# PACSIN 3 (PACSIN3), Gallus gallus [Q1G1I6]

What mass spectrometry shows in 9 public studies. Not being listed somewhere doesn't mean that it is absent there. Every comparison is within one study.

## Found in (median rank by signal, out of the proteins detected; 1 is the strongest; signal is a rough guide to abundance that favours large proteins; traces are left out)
skeletal muscle	no. 180 of 1000 (1 study)
breast muscle	no. 250 of 1300 (1 study)
embryonic fibroblasts	no. 890 of 2300 (1 study)
chondrogenic micromass culture	no. 2800 of 5900 (1 study)
bursa of Fabricius (Gallus gallus with Reticuloendotheliosis virus)	no. 2700 of 5600 (1 study)
DT40 cells	no. 2800 of 6100 (1 study)
midbrain	no. 3300 of 5800 (1 study)

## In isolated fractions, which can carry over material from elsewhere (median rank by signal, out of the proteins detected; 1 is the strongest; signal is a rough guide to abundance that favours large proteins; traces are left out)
pectoralis major muscle, sarcoplasmic reticulum	no. 35 of 1700 (1 study)

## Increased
chondrogenic micromass cultures from chicken embryonic limb bud chondroprogenitor cells | day 6 vs day 1 of chondrogenic culture | 1.6× (n=3)

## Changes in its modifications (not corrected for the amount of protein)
S356 phosphorylation (Q1G1I6): chicken embryos (blastoderm) | diapause (cold storage at 16 °C for about a week) vs fresh | 1.4× higher (n=3)
S356 phosphorylation (Q1G1I6): chicken embryos (blastoderm) | 4 h incubation at 37.8 °C vs diapause | 1.4× lower (n=3)